PARK7 – Maillard deglycase, Oryctolagus cuniculus

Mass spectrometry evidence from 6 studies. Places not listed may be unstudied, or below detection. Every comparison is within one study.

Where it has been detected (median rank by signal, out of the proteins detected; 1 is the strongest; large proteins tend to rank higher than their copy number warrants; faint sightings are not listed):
heart left ventricle  rank 250 of 4300 (1 study)
seminal plasma  rank 82 of 460 (1 study)
liver  rank 170 of 800 (3 studies, 160 to 770)

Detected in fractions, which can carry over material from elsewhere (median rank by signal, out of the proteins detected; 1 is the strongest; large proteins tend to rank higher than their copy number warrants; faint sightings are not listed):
brain, extracellular vesicles  rank 380 of 1600 (1 study)